Title: Glycine max GLYMA_09G004300 – Lactoylglutathione lyase [A0A0R0I5Z8]

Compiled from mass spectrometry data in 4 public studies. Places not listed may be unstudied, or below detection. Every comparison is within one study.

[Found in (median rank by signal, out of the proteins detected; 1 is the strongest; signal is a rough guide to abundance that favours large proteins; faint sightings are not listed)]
- miso (microbial community with Glycine max): #77 of 1200 (1 study)
- root: #220 of 5500 (1 study)
- radicle: #230 of 3100 (1 study)
- tempeh (microbial community with Glycine max): #170 of 1100 (1 study)

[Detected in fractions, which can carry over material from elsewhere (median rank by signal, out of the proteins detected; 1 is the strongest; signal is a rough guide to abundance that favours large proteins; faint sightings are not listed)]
- seed, protein isolate: #59 of 220 (1 study)